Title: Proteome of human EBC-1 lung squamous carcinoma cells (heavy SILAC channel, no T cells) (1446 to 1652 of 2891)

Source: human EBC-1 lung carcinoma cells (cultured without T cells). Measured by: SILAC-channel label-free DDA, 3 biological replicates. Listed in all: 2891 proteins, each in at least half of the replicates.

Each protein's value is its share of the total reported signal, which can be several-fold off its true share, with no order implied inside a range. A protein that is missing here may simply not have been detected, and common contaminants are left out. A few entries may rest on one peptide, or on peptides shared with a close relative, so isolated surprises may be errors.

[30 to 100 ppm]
symbol	protein
ACAD9	Complex I assembly factor ACAD9, mitochondrial
ACAT2	Acetyl-CoA acetyltransferase, cytosolic
ACP6	Lysophosphatidic acid phosphatase type 6
ACSL5	Long-chain-fatty-acid--CoA ligase 5
ACTL6A	Actin-like protein 6A
ACY1	Aminoacylase-1
AHNAK2	Protein AHNAK2
AKR7A2	Aflatoxin B1 aldehyde reductase member 2
ALDH18A1	Delta-1-pyrroline-5-carboxylate synthase
APOO	MICOS complex subunit MIC26
ARF4	ADP-ribosylation factor 4
ARL6IP5	PRA1 family protein 3
ARPC2	Actin-related protein 2/3 complex subunit 2
ARPC3	Actin-related protein 2/3 complex subunit 3
ATG3	Ubiquitin-like-conjugating enzyme ATG3
ATP5F1C	ATP synthase F(1) complex subunit gamma, mitochondrial
ATP5PB	ATP synthase peripheral stalk subunit b, mitochondrial
ATP6V1B2	V-type proton ATPase subunit B, brain isoform
BAG3	BAG family molecular chaperone regulator 3
BLOC1S2	Biogenesis of lysosome-related organelles complex 1 subunit 2
BPNT2	Golgi-resident adenosine 3',5'-bisphosphate 3'-phosphatase
BZW1	eIF5-mimic protein 2
C12orf57	Protein C10
C9orf78	Splicing factor C9orf78
CAB39	Calcium-binding protein 39
CAVIN3	Caveolae-associated protein 3
CCDC90B	Coiled-coil domain-containing protein 90B, mitochondrial
CDA	Cytidine deaminase
CDK1	Cyclin-dependent kinase 1
CHCHD6	MICOS complex subunit MIC25
CKMT1A	Creatine kinase U-type, mitochondrial
CMC4	Cx9C motif-containing protein 4
CNTN1	Contactin-1
COX6C	Cytochrome c oxidase subunit 6C
COX7C	Cytochrome c oxidase subunit 7C, mitochondrial
CPNE3	Copine-3
CRKL	Crk-like protein
CRYBG1	Beta/gamma crystallin domain-containing protein 1
CTNNA2	Catenin alpha-2
CYRIB	CYFIP-related Rac1 interactor B
CYSRT1	Cysteine-rich tail protein 1
DAD1	Dolichyl-diphosphooligosaccharide--protein glycosyltransferase subunit DAD1
DDX39A	ATP-dependent RNA helicase DDX39A
DDX3X	ATP-dependent RNA helicase DDX3X
DDX6	Probable ATP-dependent RNA helicase DDX6
DHX15	ATP-dependent RNA helicase DHX15
DNAJC2	DnaJ homolog subfamily C member 2
EBF2	Transcription factor COE2
EBP	3-beta-hydroxysteroid-Delta(8),Delta(7)-isomerase
ECI1	Enoyl-CoA delta isomerase 1, mitochondrial
EIF1AD	Probable RNA-binding protein EIF1AD
EIF3E	Eukaryotic translation initiation factor 3 subunit E
EIF3M	Eukaryotic translation initiation factor 3 subunit M
ENO3	Beta-enolase
ENPP4	Bis(5'-adenosyl)-triphosphatase ENPP4
ESYT2	Extended synaptotagmin-2
FAM114A1	Protein NOXP20
FAM98B	Protein FAM98B
FARSA	Phenylalanine--tRNA ligase alpha subunit
FOSL1	Fos-related antigen 1
GAA	Lysosomal alpha-glucosidase
GALE	UDP-glucose 4-epimerase
GAR1	H/ACA ribonucleoprotein complex subunit 1
GATAD2B	Transcriptional repressor p66-beta
GFER	FAD-linked sulfhydryl oxidase ALR
GID8	Glucose-induced degradation protein 8 homolog
GMFB	Glia maturation factor beta
GNAS	Guanine nucleotide-binding protein G(s) subunit alpha isoforms XLas
GOLPH3	Golgi phosphoprotein 3
GOSR2	Golgi SNAP receptor complex member 2
GOT1	Aspartate aminotransferase, cytoplasmic
GPKOW	G-patch domain and KOW motifs-containing protein
GRB2	Growth factor receptor-bound protein 2
GRIPAP1	GRIP1-associated protein 1
GTF2E2	Transcription initiation factor IIE subunit beta
GUK1	Guanylate kinase
HADHB	Trifunctional enzyme subunit beta, mitochondrial
HAGH	Hydroxyacylglutathione hydrolase, mitochondrial
HDAC1	Histone deacetylase 1
HGH1	Protein HGH1 homolog
HIC2	Hypermethylated in cancer 2 protein
HMGN1	Non-histone chromosomal protein HMG-14
HSBP1	Heat shock factor-binding protein 1
IDS	Iduronate 2-sulfatase
ISCA2	Iron-sulfur cluster assembly 2 homolog, mitochondrial
ISY1	Pre-mRNA-splicing factor ISY1 homolog
JUNB	Transcription factor JunB
KLC4	Kinesin light chain 4
KPNA3	Importin subunit alpha-4
LAMA3	Laminin subunit alpha-3
LRRC1	Leucine-rich repeat-containing protein 1
LSM7	U6 snRNA-associated Sm-like protein LSm7
LYRM7	Complex III assembly factor LYRM7
MACROH2A1	Core histone macro-H2A.1
MCRIP1	Mapk-regulated corepressor-interacting protein 1
MED4	Mediator of RNA polymerase II transcription subunit 4
MIEN1	Migration and invasion enhancer 1
MMUT	Methylmalonyl-CoA mutase, mitochondrial
MRGBP	MRG/MORF4L-binding protein
MRPL13	Large ribosomal subunit protein uL13m
MRPL41	Large ribosomal subunit protein mL41
MRPS23	Small ribosomal subunit protein mS23
MRPS7	Small ribosomal subunit protein uS7m
MT-ATP8	ATP synthase F(0) complex subunit 8
MTX2	Metaxin-2
MYDGF	Myeloid-derived growth factor
NCBP1	Nuclear cap-binding protein subunit 1
NCOA5	Nuclear receptor coactivator 5
NCSTN	Nicastrin
NDUFB4	NADH dehydrogenase [ubiquinone] 1 beta subcomplex subunit 4
NDUFB8	NADH dehydrogenase [ubiquinone] 1 beta subcomplex subunit 8, mitochondrial
NDUFB9	NADH dehydrogenase [ubiquinone] 1 beta subcomplex subunit 9
NENF	Neudesin
NFU1	NFU1 iron-sulfur cluster scaffold homolog, mitochondrial
NRAS	GTPase NRas
NUDCD1	NudC domain-containing protein 1
NUP214	Nuclear pore complex protein Nup214
OCIAD2	OCIA domain-containing protein 2
OTUD6B	Deubiquitinase OTUD6B
OVCA2	Esterase OVCA2
PAK1	Serine/threonine-protein kinase PAK 1
PALLD	Palladin
PAM16	Mitochondrial import inner membrane translocase subunit TIM16
PCM1	Pericentriolar material 1 protein
PDLIM2	PDZ and LIM domain protein 2
PDXDC1	Pyridoxal-dependent decarboxylase domain-containing protein 1
PEA15	Astrocytic phosphoprotein PEA-15
PEX19	Peroxisomal biogenesis factor 19
PIH1D1	PIH1 domain-containing protein 1
PIN4	Peptidyl-prolyl cis-trans isomerase NIMA-interacting 4
PLOD3	Multifunctional procollagen lysine hydroxylase and glycosyltransferase LH3
POGLUT3	Protein O-glucosyltransferase 3
POLR2D	DNA-directed RNA polymerase II subunit RPB4
POMP	Proteasome maturation protein
POU2F1	POU domain, class 2, transcription factor 1
PPIL1	Peptidyl-prolyl cis-trans isomerase-like 1
PPIL3	Peptidyl-prolyl cis-trans isomerase-like 3
PPP1CB	Serine/threonine-protein phosphatase PP1-beta catalytic subunit
PPP1R18	Phostensin
PRCC	Proline-rich protein PRCC
PRKAR2A	cAMP-dependent protein kinase type II-alpha regulatory subunit
PRKRIP1	PRKR-interacting protein 1
PSMB2	Proteasome subunit beta type-2
PSMB4	Proteasome subunit beta type-4
PSMD6	26S proteasome non-ATPase regulatory subunit 6
PTBP3	Polypyrimidine tract-binding protein 3
PTGES2	Prostaglandin E synthase 2
PYCARD	Apoptosis-associated speck-like protein containing a CARD
QARS1	Glutamine--tRNA ligase
RAB27A	Ras-related protein Rab-27A
RAC1/RAC3	Ras-related C3 botulinum toxin substrate 1
RALA	Ras-related protein Ral-A
RBM25	RNA-binding protein 25
RDX	Radixin
RNASEH2A	Ribonuclease H2 subunit A
RNASEH2C	Ribonuclease H2 subunit C
RPAP3	RNA polymerase II-associated protein 3
RPL36	Large ribosomal subunit protein eL36
RPS4X	Small ribosomal subunit protein eS4, X isoform
RPS6	Small ribosomal subunit protein eS6
SBDS	Ribosome maturation protein SBDS
SCPEP1	Retinoid-inducible serine carboxypeptidase
SEC22B	Vesicle-trafficking protein SEC22b
SERPINB6	Serpin B6
SETD7	Histone-lysine N-methyltransferase SETD7
SF3B1	Splicing factor 3B subunit 1
SH3GLB1	Endophilin-B1
SLIT1	Slit homolog 1 protein
SMARCE1	SWI/SNF-related matrix-associated actin-dependent regulator of chromatin subfamily E member 1
SNRPD1	Small nuclear ribonucleoprotein Sm D1
SNRPE	Small nuclear ribonucleoprotein E
SNX6	Sorting nexin-6
SP1	Transcription factor Sp1
SPCS2	Signal peptidase complex subunit 2
SPECC1	Cytospin-B
SPINT1	Kunitz-type protease inhibitor 1
SRPRB	Signal recognition particle receptor subunit beta
SRSF11	Serine/arginine-rich splicing factor 11
SSU72	RNA polymerase II subunit A C-terminal domain phosphatase SSU72
ST14	Suppressor of tumorigenicity 14 protein
STK26	Serine/threonine-protein kinase 26
STUB1	E3 ubiquitin-protein ligase CHIP
STX17	Syntaxin-17
SUMO3	Small ubiquitin-related modifier 3
SUPT4H1	Transcription elongation factor SPT4
SUPT6H	Transcription elongation factor SPT6
TACC1	Transforming acidic coiled-coil-containing protein 1
TAX1BP3	Tax1-binding protein 3
TBL1XR1	F-box-like/WD repeat-containing protein TBL1XR1
TIMM44	Mitochondrial import inner membrane translocase subunit TIM44
TMEM43	Transmembrane protein 43
TMF1	TATA element modulatory factor
TOM1L2	TOM1-like protein 2
TRIOBP	TRIO and F-actin-binding protein
TSC22D2	TSC22 domain family protein 2
TUBA1A	Tubulin alpha-1A chain
UBE2A	Ubiquitin-conjugating enzyme E2 A
UBE2Z	Ubiquitin-conjugating enzyme E2 Z
UBL4A	Ubiquitin-like protein 4A
UBR4	E3 ubiquitin-protein ligase UBR4
UGDH	UDP-glucose 6-dehydrogenase
VARS1	Valine--tRNA ligase
VPS26A	Vacuolar protein sorting-associated protein 26A
VTI1A	Vesicle transport through interaction with t-SNAREs homolog 1A
WARS1	Tryptophan--tRNA ligase, cytoplasmic
YY1	Transcriptional repressor protein YY1
ZC3H15	Zinc finger CCCH domain-containing protein 15